**Gallus gallus PRADC1, PA domain-containing protein**

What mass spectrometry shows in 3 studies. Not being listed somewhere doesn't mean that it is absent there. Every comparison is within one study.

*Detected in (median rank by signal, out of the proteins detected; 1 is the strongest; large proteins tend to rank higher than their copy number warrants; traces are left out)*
* DT40 cells  rank 4100 of 6100 (1 study)
* bursa of Fabricius (Gallus gallus with Reticuloendotheliosis virus)  rank 3900 of 5600 (1 study)

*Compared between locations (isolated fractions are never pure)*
* Gallus gallus embryo cells | migrasomes (collagen) vs cell body | 3.6× higher (n=3)
* Gallus gallus embryo cells | migrasomes (trypsin) vs cell body | 3.3× higher (n=2)